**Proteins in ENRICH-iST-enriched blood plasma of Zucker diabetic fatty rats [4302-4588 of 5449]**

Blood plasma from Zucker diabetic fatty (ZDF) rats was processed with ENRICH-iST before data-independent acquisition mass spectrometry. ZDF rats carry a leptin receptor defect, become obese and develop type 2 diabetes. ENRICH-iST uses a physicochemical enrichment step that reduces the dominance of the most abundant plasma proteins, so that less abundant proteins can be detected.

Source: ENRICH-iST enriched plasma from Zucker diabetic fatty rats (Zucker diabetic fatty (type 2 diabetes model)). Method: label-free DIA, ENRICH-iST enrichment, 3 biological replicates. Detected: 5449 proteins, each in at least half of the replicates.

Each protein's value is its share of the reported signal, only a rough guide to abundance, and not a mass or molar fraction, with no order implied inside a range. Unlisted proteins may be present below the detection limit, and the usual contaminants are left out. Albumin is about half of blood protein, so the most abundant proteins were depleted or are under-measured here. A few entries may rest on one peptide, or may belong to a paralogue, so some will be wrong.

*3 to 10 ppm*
* Aacs Acetoacetyl-CoA synthetase
* Aar2 Protein AAR2 homolog
* Abca3 Phospholipid-transporting ATPase ABCA3
* Abcf3 ATP-binding cassette sub-family F member 3
* Ace Angiotensin-converting enzyme
* Acot13 Acyl-CoA thioesterase 13
* Acot3 Acyl-CoA thioesterase 3
* Acot8 Acyl-coenzyme A thioesterase 8
* Adamtsl5 ADAMTS-like 5
* Adck5 AarF domain containing kinase 5
* Adprs ADP-ribosylserine hydrolase
* Aff1 AF4/FMR2 family, member 1
* Agap2 Arf-GAP with GTPase, ANK repeat and PH domain-containing protein 2
* Ak4 Adenylate kinase 4, mitochondrial
* Akt1 RAC-alpha serine/threonine-protein kinase
* Akt1s1 AKT1 substrate 1
* Alcam CD166 antigen
* Aldoc Fructose-bisphosphate aldolase C
* Alg3 Dol-P-Man:Man(5)GlcNAc(2)-PP-Dol alpha-1,3-mannosyltransferase
* Alpl Alkaline phosphatase, tissue-nonspecific isozyme
* Amz2 Archaemetzincin-2
* Ankfy1 Ankyrin repeat and FYVE domain containing 1
* Aqp1 Aquaporin-1
* Arsb Arylsulfatase B
* Asgr2 Asialoglycoprotein receptor 2
* Atp13a2 ATPase cation transporting 13A2
* B4galnt1 Beta-1,4 N-acetylgalactosaminyltransferase 1
* Bag3 BAG cochaperone 3
* Bbc3 Bcl-2-binding component 3
* Bcam Basal cell adhesion molecule
* Bet1l BET1-like protein
* Bltp3a UHRF1 binding protein 1
* Btbd1 BTB (POZ) domain containing 1
* Camsap1 Calmodulin-regulated spectrin-associated protein 1
* Ccdc127 Coiled-coil domain-containing protein 127
* Ccz1 CCZ1 homolog B, vacuolar protein trafficking and biogenesis associated
* Cdon Cell adhesion molecule-related/down-regulated by oncogenes
* Cep350 Centrosomal protein 350
* Cerk Ceramide kinase
* Cers5 Ceramide synthase 6
* Ces2a Pyrethroid hydrolase Ces2a
* Cfap36 Cilia- and flagella-associated protein 36
* Chl1 Cell adhesion molecule L1-like
* Clip1 CAP-Gly domain-containing linker protein 1
* Clptm1l CLPTM1-like
* Cmc1 COX assembly mitochondrial protein
* Cnnm4 Metal transporter CNNM4
* Cnot10 CCR4-NOT transcription complex subunit 10
* Cog8 Conserved oligomeric Golgi complex subunit 8
* Commd4 COMM domain containing 4
* Coq7 NADPH-dependent 3-demethoxyubiquinone 3-hydroxylase, mitochondrial
* Cpne2 Copine 2
* Csf2ra Colony stimulating factor 2 receptor subunit alpha
* Csgalnact2 Hexosyltransferase
* Dars2 Aspartate--tRNA ligase, mitochondrial
* Dbil5 Diazepam-binding inhibitor-like 5
* Dcun1d2 Defective in cullin neddylation 1 domain containing 2
* Ddah2 Putative hydrolase DDAH2
* Ddx3y RNA helicase
* Dennd4c DENN domain containing 4C
* Dip2b Disco-interacting protein 2 homolog B
* Dnah17 Dynein, axonemal, heavy chain 17
* Dnase1l3 Deoxyribonuclease gamma
* Dock2 Dedicator of cytokinesis 2
* Dsc2 Desmocollin 2
* Echdc3 Enoyl-CoA hydratase domain-containing protein 3, mitochondrial
* Eeig2 Family with sequence similarity 102, member B
* Efna1 Ephrin-A1
* Elp1 Elongator complex protein 1
* ENSRNOG00000064041 Ig-like domain-containing protein
* ENSRNOG00000065195 AHNAK nucleoprotein
* ENSRNOG00000068055 Ig-like domain-containing protein
* ENSRNOG00000069898 Ig-like domain-containing protein
* ENSRNOG00000070672 WAP domain-containing protein
* F8a1 40-kDa huntingtin-associated protein
* Fam210b Family with sequence similarity 210, member B
* Fam234a Protein FAM234A
* Fam98a Protein FAM98A
* Fam98b Protein FAM98B
* Fhip2a FHF complex subunit HOOK interacting protein 2A
* Fibp FGF1 intracellular binding protein
* Fnta Protein farnesyltransferase/geranylgeranyltransferase type-1 subunit alpha
* Fut11 GDP-fucose protein O-fucosyltransferase 4
* G6pc3 Glucose-6-phosphatase 3
* Gaa Lysosomal alpha-glucosidase
* Gab1 GRB2-associated binding protein 1
* Gbe1 1,4-alpha-glucan branching enzyme
* Gcn1 GCN1 activator of EIF2AK4
* Get1 Guided entry of tail-anchored proteins factor 1
* Gid8 GID complex subunit 8 homolog
* Gldn Gliomedin
* Glrx2 Glutaredoxin-2, mitochondrial
* Glul Glutamine synthetase
* Gnmt Glycine N-methyltransferase
* Gsta6 Glutathione S-transferase A6
* Gxylt1 Glucoside xylosyltransferase 1
* H1-1 Histone H1.1
* Hacl1 2-hydroxyacyl-CoA lyase 1
* Hars2 histidine--tRNA ligase
* Hdac4 Histone deacetylase 4
* Hebp2 Heme binding protein 2
* Hhipl1 HHIP-like 1
* Hps4 HPS4, biogenesis of lysosomal organelles complex 3 subunit 2
* Hsd17b7 3-keto-steroid reductase/17-beta-hydroxysteroid dehydrogenase 7
* Icam1 Intercellular adhesion molecule 1
* Igf1r Insulin-like growth factor 1 receptor
* Ighmbp2 DNA-binding protein SMUBP-2
* Il22ra2 Interleukin-22 receptor subunit alpha-2
* Immp1l Mitochondrial inner membrane protease subunit
* Ipo9 Importin 9
* Iqsec2 IQ motif and Sec7 domain ArfGEF 2
* Isca1 Iron-sulfur cluster assembly 1 homolog, mitochondrial
* Jak1 Tyrosine-protein kinase
* Katna1 Katanin p60 ATPase-containing subunit A1
* Kyat1 Kynurenine--oxoglutarate transaminase 1
* Liph Lipase member H
* LOC100361705 Ig-like domain-containing protein
* Lsamp Limbic system-associated membrane protein
* Lyplal1 palmitoyl-protein hydrolase
* Maea E3 ubiquitin-protein transferase MAEA
* Map1lc3a Microtubule-associated protein 1 light chain 3 alpha
* Mars2 Methionine--tRNA ligase, mitochondrial
* Mcpt2 Mast cell protease 2
* Mettl9 Methyltransferase like 9
* Mocs3 Adenylyltransferase and sulfurtransferase MOCS3
* Mrc1 Mannose receptor, C type 1
* Mrc2 C-type mannose receptor 2
* Mrpl21 Mitochondrial ribosomal protein L21
* Mrpl38 Large ribosomal subunit protein mL38
* Mrpl39 Mitochondrial ribosomal protein L39
* Mrpl45 Mitochondrial ribosomal protein L45
* Mrps16 Mitochondrial ribosomal protein S16
* Mrps18b 28S ribosomal protein S18b, mitochondrial
* Mrps30 Mitochondrial ribosomal protein S30
* Mtmr9 Myotubularin related protein 9
* Myg1 MYG1 exonuclease
* Myh4 Myosin-4
* Nat1 Arylamine N-acetyltransferase 1
* Ncaph Condensin complex subunit 2
* Nckap5l NCK-associated protein 5-like
* Ndst1 Bifunctional heparan sulfate N-deacetylase/N-sulfotransferase 1
* Neurl3 E3 ubiquitin-protein ligase NEURL3
* Nfxl1 Nuclear transcription factor, X-box binding-like 1
* Nubp1 Cytosolic Fe-S cluster assembly factor NUBP1
* Nudt2 Bis(5'-nucleosyl)-tetraphosphatase [asymmetrical]
* Nup54 Nuclear pore complex protein Nup54
* Oga Protein O-GlcNAcase
* Olfml1 Olfactomedin-like protein 1
* Omd Osteomodulin
* Os9 Protein OS-9
* Osmr Oncostatin-M-specific receptor subunit beta
* Parl Presenilin-associated rhomboid-like protein, mitochondrial
* Pex26 Peroxisomal biogenesis factor 26
* Pfn3 Profilin-3
* Pgpep1 Pyroglutamyl-peptidase 1
* Phactr2 Phosphatase and actin regulator 2
* Pigbos1 Protein PIGBOS1
* Pip4p1 Type 1 phosphatidylinositol 4,5-bisphosphate 4-phosphatase
* Pitpnm1 Membrane-associated phosphatidylinositol transfer protein 1
* Pklr Pyruvate kinase PKLR
* Plat Tissue-type plasminogen activator
* Plod1 Procollagen-lysine,2-oxoglutarate 5-dioxygenase 1
* Pnliprp1 Inactive pancreatic lipase-related protein 1
* Pnpt1 polyribonucleotide nucleotidyltransferase
* Pofut2 GDP-fucose protein O-fucosyltransferase 2
* Poldip2 DNA polymerase delta interacting protein 2
* Ppil3 Peptidyl-prolyl cis-trans isomerase-like 3
* Prkcb Protein kinase C beta type
* Psmd10 26S proteasome non-ATPase regulatory subunit 10
* Ptges2 Prostaglandin E synthase 2
* Pth1r Parathyroid hormone/parathyroid hormone-related peptide receptor
* Ptprd protein-tyrosine-phosphatase
* Q5BK39 Transmembrane protein C16orf54 homolog
* Rb1cc1 RB1-inducible coiled-coil 1
* Rdh13 Retinol dehydrogenase 13
* Rgma Repulsive guidance molecule BMP co-receptor a
* Rpe Ribulose-phosphate 3-epimerase
* Rpl18 Large ribosomal subunit protein eL18
* Rps6ka4 Ribosomal protein S6 kinase
* Rraga Ras-related GTP-binding protein A
* Scrib Scribble planar cell polarity protein
* Selenof Selenoprotein F
* Selenos Selenoprotein S
* Sema3a Semaphorin-3A
* Sephs2 selenide, water dikinase
* Serpina7 Thyroxine-binding globulin
* Sft2d3 Vesicle transport protein
* Sh3bp5l SH3 domain-binding protein 5
* Sh3rf1 E3 ubiquitin-protein ligase SH3RF1
* Sigmar1 Sigma non-opioid intracellular receptor 1
* Slc35b4 Solute carrier family 35 member B4
* Slc39a9 Zinc transporter ZIP9
* Slit3 Slit homolog 3 protein
* Snca Alpha-synuclein
* Snx32 Sorting nexin
* Spen Spen family transcriptional repressor
* Spink1l Serine protease inhibitor Kazal-type 1-like
* Sptlc1 Serine palmitoyltransferase 1
* Stard13 StAR-related lipid transfer domain containing 13
* Stard7 StAR-related lipid transfer domain containing 7
* Stat2 Signal transducer and activator of transcription
* Sult1a1 Sulfotransferase 1A1
* Svs4 Seminal vesicle secretory protein 4
* Syp Synaptophysin
* Tbc1d20 TBC1 domain family, member 20
* Tgm2 Protein-glutamine gamma-glutamyltransferase 2
* Thnsl1 Threonine synthase-like 1
* Tiprl TIP41-like protein
* Tmem109 Voltage-gated monoatomic cation channel TMEM109
* Tmem144 Transmembrane protein 144
* Tmem50a Transmembrane protein 50A
* Tnfrsf21 Tumor necrosis factor receptor superfamily member 21
* Tsc1 Hamartin
* Tspan2 Tetraspanin-2
* Tusc3 Tumor suppressor candidate 3
* Txk Tyrosine-protein kinase
* Ube2j1 Ubiquitin-conjugating enzyme E2, J1
* Ugt2b7 UDP-glucuronosyltransferase 2B7
* Urad 2-oxo-4-hydroxy-4-carboxy-5-ureidoimidazoline decarboxylase
* Vps35l VPS35 endosomal protein-sorting factor-like
* Wdr26 WD repeat-containing protein 26
* Wdr77 Methylosome protein WDR77
* Wwc3 WWC family member 3
* Zc3h7a Zinc finger CCCH type containing 7 A
* Zdhhc6 Palmitoyltransferase
* Zfyve19 Zinc finger FYVE-type containing 19

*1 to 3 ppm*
* AABR07051565.1 Ig-like domain-containing protein
* Abhd13 Abhydrolase domain containing 13
* Adamts3 ADAM metallopeptidase with thrombospondin type 1, motif 3
* Akap12 A-kinase anchor protein 12
* Aldh5a1 Succinate-semialdehyde dehydrogenase, mitochondrial
* Angptl7 Angiopoietin like 7
* Ankle2 Ankyrin repeat and LEM domain-containing protein 2
* Atg5 Autophagy protein 5
* Bckdk Branched-chain alpha-ketoacid dehydrogenase kinase
* Casd1 CAS1 domain containing 1
* Cbln2 Cerebellin-2
* Cep131 Centrosomal protein 131
* Cep41 Centrosomal protein of 41 kDa
* Cmtm4 CKLF-like MARVEL transmembrane domain containing 4
* Commd5 COMM domain-containing protein 5
* Coq5 2-methoxy-6-polyprenyl-1,4-benzoquinol methylase, mitochondrial
* Cryba1 Beta-crystallin A3
* Cstf2 Cleavage stimulation factor, 3' pre-RNA subunit 2
* Ddx42 DEAD-box helicase 42
* Dlg3 Disks large homolog 3
* Dnase2b Deoxyribonuclease-2-beta
* ENSRNOG00000064670 Ig-like domain-containing protein
* ENSRNOG00000067246 RRM domain-containing protein
* Fgfr1 Fibroblast growth factor receptor 1
* Fndc1 Fibronectin type III domain-containing protein 1
* Ftl1 Ferritin light chain 1
* Glcci1 Glucocorticoid induced 1
* Golga1 Golgin A1
* Herc4 Probable E3 ubiquitin-protein ligase HERC4
* Hsd3b7 3 beta-hydroxysteroid dehydrogenase type 7
* Itga11 Integrin subunit alpha 11
* Jup Junction plakoglobin
* Katnbl1 Katanin regulatory subunit B1 like 1
* N4bp1 Nedd4 binding protein 1
* N4bp2 NEDD4 binding protein 2
* Ncoa7 Nuclear receptor coactivator 7
* Ncor1 Nuclear receptor corepressor 1
* Nucks1 Nuclear ubiquitous casein and cyclin-dependent kinase substrate 1
* Nudcd1 NudC domain-containing protein 1
* Pcnx3 Pecanex-like protein
* Pheta2 Sesquipedalian
* Ptar1 Protein prenyltransferase alpha subunit repeat containing 1
* Resp18 Regulated endocrine-specific protein 18
* Ripk2 Receptor-interacting serine/threonine-protein kinase 2
* Rpl27 Large ribosomal subunit protein eL27
* Rras2 RAS related 2
* Slc66a2 Solute carrier family 66 member 2
* Thpo Thrombopoietin
* Tinag Tubulointerstitial nephritis antigen
* Tjap1 Tight junction associated protein 1
* Tmem63b Transmembrane protein 63B
* Tmem94 Transmembrane protein 94
* Top3b DNA topoisomerase
* Trappc10 Trafficking protein particle complex subunit 10
* Trappc9 Trafficking protein particle complex subunit 9
* Usp47 Ubiquitin carboxyl-terminal hydrolase 47
* Usp7 Ubiquitin carboxyl-terminal hydrolase 7
* Vamp2 Vesicle-associated membrane protein 2
* Vit Vitrin
* Wdr47 WD repeat domain 47
* Wdr7 WD repeat-containing protein 7